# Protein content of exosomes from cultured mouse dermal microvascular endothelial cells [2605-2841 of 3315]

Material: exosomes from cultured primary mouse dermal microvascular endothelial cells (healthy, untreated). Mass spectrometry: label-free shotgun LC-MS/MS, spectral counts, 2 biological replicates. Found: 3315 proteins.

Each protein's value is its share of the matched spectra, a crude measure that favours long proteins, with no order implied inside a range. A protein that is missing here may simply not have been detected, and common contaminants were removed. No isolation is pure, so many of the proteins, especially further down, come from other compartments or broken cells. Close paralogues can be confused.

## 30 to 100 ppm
- Abca17 (ATP-binding cassette sub-family A member 17) [E9PX95] — annotated in: endoplasmic reticulum and cytoplasm
- Abcb9 (ABC-type oligopeptide transporter ABCB9) [Q9JJ59] — annotated in: lysosome
- Abcd3 (ATP-binding cassette sub-family D member 3) [P55096] — annotated in: peroxisome
- Acvr1 (Activin receptor type-1) [P37172] — annotated in: membrane
- Adprh (ADP-ribosylhydrolase ARH1) [P54923]
- Aff1 (AF4/FMR2 family member 1) [O88573] — annotated in: nucleus
- Afm (Afamin) [O89020] — annotated in: secreted
- Akap17b (A-kinase anchor protein 17B) [A2A3V1] — annotated in: nucleus
- Angpt4 (Angiopoietin-4) [Q9WVH6] — annotated in: secreted
- Ankar (Ankyrin and armadillo repeat-containing protein) [A2RT91] — annotated in: membrane
- Apip (Methylthioribulose-1-phosphate dehydratase) [Q9WVQ5] — annotated in: cytoplasm
- Apobr (Apolipoprotein B receptor) [Q8VBT6] — annotated in: cell membrane
- Arhgap42 (Rho GTPase-activating protein 42) [B2RQE8]
- Arid1a (AT-rich interactive domain-containing protein 1A) [A2BH40] — annotated in: nucleus
- Arid3c (AT-rich interactive domain-containing protein 3C) [A6PWV5] — annotated in: nucleus
- Arih2 (E3 ubiquitin-protein ligase ARIH2) [Q9Z1K6] — annotated in: nucleus and cytoplasm
- Arl3 (ADP-ribosylation factor-like protein 3) [Q9WUL7] — annotated in: Golgi and cytoplasm
- Arl6ip4 (ADP-ribosylation factor-like protein 6-interacting protein 4) [Q9JM93] — annotated in: nucleus and nucleolus
- Arpc5l (Actin-related protein 2/3 complex subunit 5-like protein) [Q9D898] — annotated in: cytoplasm and cytoskeleton
- Asl (Argininosuccinate lyase) [Q91YI0]
- Atoh8 (Transcription factor Atoh8) [Q99NA2] — annotated in: nucleus and cytoplasm
- Atp6ap1 (V-type proton ATPase subunit S1) [Q9R1Q9] — annotated in: endoplasmic reticulum and cytoplasmic vesicle
- Atp6v1g1 (V-type proton ATPase subunit G 1) [Q9CR51] — annotated in: apical cell membrane
- Atp9a (Probable phospholipid-transporting ATPase IIA) [O70228] — annotated in: early endosome membrane and recycling endosome membrane
- Avil (Advillin) [O88398] — annotated in: cytoplasm and cytoskeleton
- Bag3 (BAG family molecular chaperone regulator 3) [Q9JLV1] — annotated in: nucleus and cytoplasm
- Bahd1 (Bromo adjacent homology domain-containing 1 protein) [Q497V6] — annotated in: nucleus and chromosome
- Bin1 (Myc box-dependent-interacting protein 1) [O08539] — annotated in: nucleus and cytoplasm
- Bnip2 (BCL2/adenovirus E1B 19 kDa protein-interacting protein 2) [O54940] — annotated in: cytoplasm and perinuclear region
- Brip1 (Fanconi anemia group J protein homolog) [Q5SXJ3] — annotated in: nucleus and cytoplasm
- Cab39l (Calcium-binding protein 39-like) [Q9DB16]
- Camk1 (Calcium/calmodulin-dependent protein kinase type 1) [Q91YS8] — annotated in: cytoplasm and nucleus
- Cartpt (Cocaine- and amphetamine-regulated transcript protein) [P56388] — annotated in: secreted
- Cast (Calpastatin) [P51125]
- Catsperd (Cation channel sperm-associated auxiliary subunit delta) [E9Q9F6] — annotated in: cell projection and cilium
- Cav2 (Caveolin-2) [Q9WVC3] — annotated in: nucleus and cytoplasm
- Cenpn (Centromere protein N) [Q9CZW2] — annotated in: nucleus and chromosome
- Cep104 (Centrosomal protein of 104 kDa) [Q80V31] — annotated in: cell projection and cilium
- Chrd (Chordin) [Q9Z0E2] — annotated in: secreted
- Chst14 (Carbohydrate sulfotransferase 14) [Q80V53] — annotated in: Golgi
- Cibar1 (CBY1-interacting BAR domain-containing protein 1) [Q8BP22] — annotated in: cytoplasm and cytoskeleton
- Cic (Protein capicua homolog) [Q924A2] — annotated in: nucleus
- Cntln (Centlein) [A2AM05] — annotated in: cytoplasm and cytoskeleton
- Cpap (Centrosomal P4.1-associated protein) [Q569L8] — annotated in: cytoplasm and cytoskeleton
- Cpsf1 (Cleavage and polyadenylation specificity factor subunit 1) [Q9EPU4] — annotated in: nucleus and nucleoplasm
- Csrp3 (Cysteine and glycine-rich protein 3) [P50462] — annotated in: nucleus and cytoplasm
- Ctsz (Cathepsin Z) [Q9WUU7] — annotated in: lysosome
- Cxcl12 (Stromal cell-derived factor 1) [P40224] — annotated in: secreted
- Cyp2c38 (Cytochrome P450 2C38) [P56655] — annotated in: endoplasmic reticulum and microsome membrane
- Cyp4f14 (Leukotriene-B4 omega-hydroxylase 3) [Q9EP75] — annotated in: endoplasmic reticulum and microsome membrane
- Dbi (Acyl-CoA-binding protein) [P31786] — annotated in: endoplasmic reticulum and Golgi
- Dcaf1 (DDB1- and CUL4-associated factor 1) [Q80TR8] — annotated in: cytoplasm and nucleus
- Ddx56 (Probable ATP-dependent RNA helicase DDX56) [Q9D0R4] — annotated in: nucleus and nucleolus
- Ddx59 (Probable ATP-dependent RNA helicase DDX59) [Q9DBN9] — annotated in: cytoplasm and nucleus
- Diaph2 (Protein diaphanous homolog 2) [O70566]
- Dnmt1 (DNA (cytosine-5)-methyltransferase 1) [P13864] — annotated in: nucleus and cytoplasm
- Dock5 (Dedicator of cytokinesis protein 5) [B2RY04] — annotated in: cytoplasm and cell membrane
- Dscam (Cell adhesion molecule DSCAM) [Q9ERC8] — annotated in: cell membrane and cell projection
- Dyrk3 (Dual specificity tyrosine-phosphorylation-regulated kinase 3) [Q922Y0] — annotated in: nucleus and cytoplasm
- Echdc1 (Ethylmalonyl-CoA decarboxylase) [Q9D9V3] — annotated in: cytoplasm and cytosol
- Edrf1 (Erythroid differentiation-related factor 1) [Q6GQV7] — annotated in: nucleus
- Eif1 (Eukaryotic translation initiation factor 1) [P48024] — annotated in: cytoplasm
- Emsy (BRCA2-interacting transcriptional repressor EMSY) [Q8BMB0] — annotated in: nucleus
- Enpp5 (Ectonucleotide pyrophosphatase/phosphodiesterase family member 5) [Q9EQG7] — annotated in: secreted and membrane
- Epha6 (Ephrin type-A receptor 6) [Q62413] — annotated in: membrane
- Esm1 (Endothelial cell-specific molecule 1) [Q9QYY7] — annotated in: secreted
- Ess2 (Splicing factor ESS-2 homolog) [O70279] — annotated in: nucleus
- Evpl (Envoplakin) [Q9D952] — annotated in: cell junction and desmosome
- Exoc6 (Exocyst complex component 6) [Q8R313] — annotated in: cytoplasm and perinuclear region
- Exosc9 (Exosome complex component RRP45) [Q9JHI7] — annotated in: cytoplasm and nucleus
- F2rl3 (Proteinase-activated receptor 4) [O88634] — annotated in: cell membrane
- Fam76a (Protein FAM76A) [Q922G2]
- Fancd2 (Fanconi anemia group D2 protein homolog) [Q80V62] — annotated in: nucleus
- Fastkd2 (FAST kinase domain-containing protein 2, mitochondrial) [Q922E6] — annotated in: mitochondrion
- Fhip2b (FHF complex subunit HOOK-interacting protein 2B) [Q80YR2]
- Foxp3 (Forkhead box protein P3) [Q99JB6] — annotated in: nucleus and cytoplasm
- Frmd4b (FERM domain-containing protein 4B) [Q920B0] — annotated in: cytoplasm and cytoskeleton
- Gbe1 (1,4-alpha-glucan-branching enzyme) [Q9D6Y9]
- Gcc1 (GRIP and coiled-coil domain-containing protein 1) [Q9D4H2] — annotated in: cytoplasm and Golgi
- Gimap4 (GTPase IMAP family member 4) [Q99JY3] — annotated in: cytoplasm and cytosol
- Gli1 (Zinc finger protein GLI1) [P47806] — annotated in: cytoplasm and nucleus
- Glrx3 (Glutaredoxin-3) [Q9CQM9] — annotated in: cytoplasm and cytosol
- Gna12 (Guanine nucleotide-binding protein subunit alpha-12) [P27600] — annotated in: cell membrane and lateral cell membrane
- Gnl2 (Nucleolar GTP-binding protein 2) [Q99LH1] — annotated in: nucleus and nucleolus
- Gpc4 (Glypican-4) [P51655] — annotated in: cell membrane and secreted
- Gpc6 (Glypican-6) [Q9R087] — annotated in: cell membrane and secreted
- Gpsm2 (G-protein-signaling modulator 2) [Q8VDU0] — annotated in: cytoplasm and cell cortex
- Greb1l (GREB1-like protein) [B9EJV3] — annotated in: membrane
- Gspt1 (Eukaryotic peptide chain release factor GTP-binding subunit ERF3A) [Q8R050]
- Gyg1 (Glycogenin-1) [Q9R062] — annotated in: cytoplasm and nucleus
- Hcn2 (Potassium/sodium hyperpolarization-activated cyclic nucleotide-gated channel 2) [O88703] — annotated in: cell membrane
- Hmgn5 (High mobility group nucleosome-binding domain-containing protein 5) [Q9JL35] — annotated in: nucleus
- Hoxb6 (Homeobox protein Hox-B6) [P09023] — annotated in: nucleus
- Hoxd10 (Homeobox protein Hox-D10) [P28359] — annotated in: nucleus
- Hpgd (15-hydroxyprostaglandin dehydrogenase [NAD(+)]) [Q8VCC1] — annotated in: cytoplasm
- Hspa14 (Heat shock 70 kDa protein 14) [Q99M31] — annotated in: cytoplasm and cytosol
- Hspa4l (Heat shock 70 kDa protein 4L) [P48722] — annotated in: cytoplasm and nucleus
- Htra1 (Serine protease HTRA1) [Q9R118] — annotated in: cell membrane and secreted
- Ifih1 (Interferon-induced helicase C domain-containing protein 1) [Q8R5F7] — annotated in: cytoplasm and nucleus
- Ikbkb (Inhibitor of nuclear factor kappa-B kinase subunit beta) [O88351] — annotated in: cytoplasm and nucleus
- Irx6 (Iroquois-class homeodomain protein IRX-6) [Q9ER75] — annotated in: nucleus
- Itgal (Integrin alpha-L) [P24063] — annotated in: cell membrane
- Itpr2 (Inositol 1,4,5-trisphosphate-gated calcium channel ITPR2) [Q9Z329] — annotated in: endoplasmic reticulum and cytoplasmic vesicle
- Ivns1abp (Influenza virus NS1A-binding protein homolog) [Q920Q8] — annotated in: cytoplasm and cytoskeleton
- Khdrbs3 (KH domain-containing, RNA-binding, signal transduction-associated protein 3) [Q9R226] — annotated in: nucleus
- Kiaa0232 (Uncharacterized protein KIAA0232) [Q80U59]
- Kif20b (Kinesin-like protein KIF20B) [Q80WE4] — annotated in: nucleus and cytoplasm
- Kif9 (Kinesin-like protein KIF9) [Q9WV04] — annotated in: cytoplasm and cytoskeleton
- Klhl15 (Kelch-like protein 15) [A2AAX3] — annotated in: nucleus
- Klhl41 (Kelch-like protein 41) [A2AUC9] — annotated in: cytoplasm and cytoskeleton
- Klkb1 (Plasma kallikrein) [P26262] — annotated in: secreted
- Lhfpl6 (LHFPL tetraspan subfamily member 6 protein) [Q8BM86] — annotated in: membrane
- Llgl1 (Lethal(2) giant larvae protein homolog 1) [Q80Y17] — annotated in: early endosome membrane and Golgi
- Lrfn3 (Leucine-rich repeat and fibronectin type-III domain-containing protein 3) [Q8BLY3] — annotated in: cell membrane and cell projection
- Lrrc34 (Leucine-rich repeat-containing protein 34) [Q9DAM1] — annotated in: nucleus and nucleolus
- Lrrc47 (Leucine-rich repeat-containing protein 47) [Q505F5]
- Man1a2 (Mannosyl-oligosaccharide 1,2-alpha-mannosidase IB) [P39098] — annotated in: Golgi
- Map4k5 (Mitogen-activated protein kinase kinase kinase kinase 5) [Q8BPM2] — annotated in: cytoplasm
- Mbd3 (Methyl-CpG-binding domain protein 3) [Q9Z2D8] — annotated in: nucleus and chromosome
- Mcoln3 (Mucolipin-3) [Q8R4F0] — annotated in: early endosome membrane and late endosome membrane
- Mcts1 (Malignant T-cell-amplified sequence 1) [Q9DB27] — annotated in: cytoplasm
- Mefv (Pyrin) [Q9JJ26] — annotated in: cytoplasm and cytoskeleton
- Mettl15 (12S rRNA N(4)-cytidine methyltransferase METTL15) [Q9DCL4] — annotated in: mitochondrion
- Mitd1 (MIT domain-containing protein 1) [Q8VDV8] — annotated in: late endosome membrane and midbody
- Ms4a6d (Membrane-spanning 4-domains subfamily A member 6D) [Q99N07] — annotated in: membrane
- Mybl1 (Myb-related protein A) [P51960] — annotated in: nucleus
- Myh14 (Myosin-14) [Q6URW6]
- Naa40 (N-alpha-acetyltransferase 40) [Q8VE10] — annotated in: cytoplasm and nucleus
- Nav3 (Neuron navigator 3) [Q80TN7] — annotated in: nucleus
- Ncoa3 (Nuclear receptor coactivator 3) [O09000] — annotated in: cytoplasm and nucleus
- Ncoa5 (Nuclear receptor coactivator 5) [Q91W39] — annotated in: nucleus
- Ncor2 (Nuclear receptor corepressor 2) [Q9WU42] — annotated in: nucleus
- Ndc80 (Kinetochore protein NDC80 homolog) [Q9D0F1] — annotated in: nucleus and chromosome
- Ndufa10 (NADH dehydrogenase [ubiquinone] 1 alpha subcomplex subunit 10, mitochondrial) [Q99LC3] — annotated in: mitochondrion
- Neto1 (Neuropilin and tolloid-like protein 1) [Q8R4I7] — annotated in: membrane and postsynaptic density membrane
- Neurl1 (E3 ubiquitin-protein ligase NEURL1) [Q923S6] — annotated in: cytoplasm and perinuclear region
- Nf2 (Merlin) [P46662] — annotated in: cell membrane and cell projection
- Ntng1 (Netrin-G1) [Q8R4G0] — annotated in: cell membrane
- Ntrk2 (BDNF/NT-3 growth factors receptor) [P15209] — annotated in: cell membrane and endosome membrane
- Nudt2 (Bis(5'-nucleosyl)-tetraphosphatase [asymmetrical]) [P56380]
- Opa3 (Optic atrophy 3 protein homolog) [Q505D7] — annotated in: mitochondrion
- Otud4 (OTU domain-containing protein 4) [B2RRE7] — annotated in: cytoplasm and nucleus
- Palld (Palladin) [Q9ET54] — annotated in: cytoplasm and cytoskeleton
- Pank4 (4'-phosphopantetheine phosphatase) [Q80YV4] — annotated in: cytoplasm
- Parg (Poly(ADP-ribose) glycohydrolase) [O88622] — annotated in: nucleus
- Parvb (Beta-parvin) [Q9ES46] — annotated in: cell junction and focal adhesion
- Pax7 (Paired box protein Pax-7) [P47239] — annotated in: nucleus
- Pdgfd (Platelet-derived growth factor D) [Q925I7] — annotated in: secreted
- Pdia5 (Protein disulfide-isomerase A5) [Q921X9] — annotated in: endoplasmic reticulum
- Per3 (Period circadian protein homolog 3) [O70361] — annotated in: cytoplasm and nucleus
- Phrf1 (PHD and RING finger domain-containing protein 1) [A6H619]
- Plekhb2 (Pleckstrin homology domain-containing family B member 2) [Q9QZC7] — annotated in: recycling endosome membrane
- Plxna4 (Plexin-A4) [Q80UG2] — annotated in: cell membrane
- Pmm2 (Phosphomannomutase 2) [Q9Z2M7] — annotated in: cytoplasm
- Pole (DNA polymerase epsilon catalytic subunit A) [Q9WVF7] — annotated in: nucleus
- Ppp4r3b (Serine/threonine-protein phosphatase 4 regulatory subunit 3B) [Q922R5] — annotated in: cytoplasm and cytoskeleton
- Prg4 (Proteoglycan 4) [Q9JM99] — annotated in: secreted
- Prim2 (DNA primase large subunit) [P33610]
- Prkab1 (5'-AMP-activated protein kinase subunit beta-1) [Q9R078]
- Prkag1 (5'-AMP-activated protein kinase subunit gamma-1) [O54950]
- Psen1 (Presenilin-1) [P49769] — annotated in: endoplasmic reticulum and Golgi
- Psmb3 (Proteasome subunit beta type-3) [Q9R1P1] — annotated in: cytoplasm and nucleus
- Psmb6 (Proteasome subunit beta type-6) [Q60692] — annotated in: cytoplasm and nucleus
- Psmd10 (26S proteasome non-ATPase regulatory subunit 10) [Q9Z2X2] — annotated in: cytoplasm and nucleus
- Ptgs1 (Prostaglandin G/H synthase 1) [P22437] — annotated in: microsome membrane and endoplasmic reticulum
- Ptprt (Receptor-type tyrosine-protein phosphatase T) [Q99M80] — annotated in: membrane
- Purg (Purine-rich element-binding protein gamma) [Q8R4E6] — annotated in: nucleus
- Pycr3 (Pyrroline-5-carboxylate reductase 3) [Q9DCC4] — annotated in: cytoplasm
- Rab4b (Ras-related protein Rab-4B) [Q91ZR1] — annotated in: cell membrane and early endosome membrane
- Rabggta (Geranylgeranyl transferase type-2 subunit alpha) [Q9JHK4]
- Raf1 (RAF proto-oncogene serine/threonine-protein kinase) [Q99N57] — annotated in: cytoplasm and cell membrane
- Rbm3 (RNA-binding protein 3) [O89086] — annotated in: nucleus and cytoplasm
- Rchy1 (RING finger and CHY zinc finger domain-containing protein 1) [Q9CR50] — annotated in: nucleus and cytoplasm
- Rgs1 (Regulator of G-protein signaling 1) [Q9JL25] — annotated in: cell membrane and cytoplasm
- Rhoj (Rho-related GTP-binding protein RhoJ) [Q9ER71] — annotated in: cell membrane
- Rimbp2 (RIMS-binding protein 2) [Q80U40] — annotated in: cell membrane and synapse
- Rims2 (Regulating synaptic membrane exocytosis protein 2) [Q9EQZ7] — annotated in: synapse and synaptosome
- Rin2 (Ras and Rab interactor 2) [Q9D684] — annotated in: cytoplasm
- Rnf6 (E3 ubiquitin-protein ligase RNF6) [Q9DBU5] — annotated in: nucleus and cytoplasm
- Rps6ka4 (Ribosomal protein S6 kinase alpha-4) [Q9Z2B9] — annotated in: nucleus
- S100a6 (Protein S100-A6) [P14069] — annotated in: nucleus and cytoplasm
- Sec63 (Translocation protein SEC63 homolog) [Q8VHE0] — annotated in: endoplasmic reticulum
- Sema4f (Semaphorin-4F) [Q9Z123] — annotated in: cell membrane and postsynaptic density
- Serpinb8 (Serpin B8) [O08800] — annotated in: cytoplasm
- Sfxn1 (Sideroflexin-1) [Q99JR1] — annotated in: mitochondrion
- Shmt1 (Serine hydroxymethyltransferase, cytosolic) [P50431] — annotated in: cytoplasm
- Slc12a6 (Solute carrier family 12 member 6) [Q924N4] — annotated in: cell membrane and basolateral cell membrane
- Slc22a16 (Solute carrier family 22 member 16) [Q497L8] — annotated in: cell membrane
- Smc6 (Structural maintenance of chromosomes protein 6) [Q924W5] — annotated in: nucleus and chromosome
- Socs2 (Suppressor of cytokine signaling 2) [O35717] — annotated in: cytoplasm
- Spata31f1b (Spermatogenesis-associated protein 31F1B) [C0HKD1] — annotated in: membrane
- Spire1 (Protein spire homolog 1) [Q52KF3] — annotated in: cytoplasm and cytoskeleton
- Spocd1 (SPOC domain-containing protein 1) [B1ASB6] — annotated in: nucleus and chromosome
- Spock2 (Testican-2) [Q9ER58] — annotated in: secreted and extracellular space
- Spp1 (Osteopontin) [P10923] — annotated in: secreted
- Spry4 (Protein sprouty homolog 4) [Q9WTP2] — annotated in: cytoplasm and cell projection
- Spz1 (Spermatogenic leucine zipper protein 1) [Q99MY0] — annotated in: cytoplasm and nucleus
- Srgap1 (SLIT-ROBO Rho GTPase-activating protein 1) [Q91Z69]
- Srms (Tyrosine-protein kinase Srms) [Q62270] — annotated in: cytoplasm
- Stag3 (Cohesin subunit SA-3) [O70576] — annotated in: nucleus and chromosome
- Stat3 (Signal transducer and activator of transcription 3) [P42227] — annotated in: cytoplasm and nucleus
- Stx11 (Syntaxin-11) [Q9D3G5] — annotated in: membrane and Golgi
- Susd2 (Sushi domain-containing protein 2) [Q9DBX3] — annotated in: cell membrane
- Svs4 (Seminal vesicle secretory protein 4) [P18419] — annotated in: secreted and extracellular space
- Synj2 (Synaptojanin-2) [Q9D2G5] — annotated in: cytoplasm and cell membrane
- Syt11 (Synaptotagmin-11) [Q9R0N3] — annotated in: cytoplasmic vesicle membrane and perikaryon
- Tbca (Tubulin-specific chaperone A) [P48428] — annotated in: cytoplasm and cytoskeleton
- Tc2n (Tandem C2 domains nuclear protein) [Q91XT6] — annotated in: nucleus
- Tdrd12 (Putative ATP-dependent RNA helicase TDRD12) [Q9CWU0]
- Tex29 (Testis-expressed protein 29) [Q9DA77] — annotated in: membrane
- Thap12 (52 kDa repressor of the inhibitor of the protein kinase) [Q9CUX1]
- Tjp3 (Tight junction protein ZO-3) [Q9QXY1] — annotated in: cell membrane and cell junction
- Tmem131 (Transmembrane protein 131) [O70472] — annotated in: membrane
- Tmem47 (Transmembrane protein 47) [Q9JJG6] — annotated in: membrane and cell junction
- Tmprss13 (Transmembrane protease serine 13) [Q5U405] — annotated in: cell membrane and secreted
- Tmtc1 (Protein O-mannosyl-transferase TMTC1) [Q3UV71] — annotated in: membrane and endoplasmic reticulum
- Treml2 (Trem-like transcript 2 protein) [Q2LA85] — annotated in: cell membrane
- Trim69 (E3 ubiquitin-protein ligase TRIM69) [Q80X56] — annotated in: cytoplasm and nucleus
- Trpv2 (Transient receptor potential cation channel subfamily V member 2) [Q9WTR1] — annotated in: cell membrane and cytoplasm
- Trrap (Transformation/transcription domain-associated protein) [Q80YV3] — annotated in: nucleus
- Ttll6 (Tubulin polyglutamylase TTLL6) [A4Q9E8] — annotated in: cytoplasm and cytoskeleton
- Tubgcp6 (Gamma-tubulin complex component 6) [G5E8P0] — annotated in: cytoplasm and cytoskeleton
- Txndc9 (Thioredoxin domain-containing protein 9) [Q9CQ79] — annotated in: cytoplasm and nucleus
- Tyms (Thymidylate synthase) [P07607] — annotated in: nucleus and cytoplasm
- Upp1 (Uridine phosphorylase 1) [P52624]
- Vegfb (Vascular endothelial growth factor B) [P49766] — annotated in: secreted
- Vps33a (Vacuolar protein sorting-associated protein 33A) [Q9D2N9] — annotated in: cytoplasmic vesicle and late endosome membrane
- Wdfy1 (WD repeat and FYVE domain-containing protein 1) [E9Q4P1] — annotated in: early endosome
- Wdr7 (WD repeat-containing protein 7) [Q920I9]
- Wnt2 (Protein Wnt-2) [P21552] — annotated in: secreted and extracellular space
- Wrn (Bifunctional 3'-5' exonuclease/ATP-dependent helicase WRN) [O09053] — annotated in: nucleus and nucleolus
- Yjefn3 (YjeF N-terminal domain-containing protein 3) [F6W8I0]
- Ythdc1 (YTH domain-containing protein 1) [E9Q5K9] — annotated in: nucleus
- Zbtb8a (Zinc finger and BTB domain-containing protein 8A) [Q9CWH1] — annotated in: nucleus
- Zfp13 (Transcriptional repressor Rhit) [P10754] — annotated in: nucleus
- Zfyve16 (Zinc finger FYVE domain-containing protein 16) [Q80U44] — annotated in: cytoplasm and early endosome membrane
- Znf271 (Zinc finger protein 271) [P15620] — annotated in: nucleus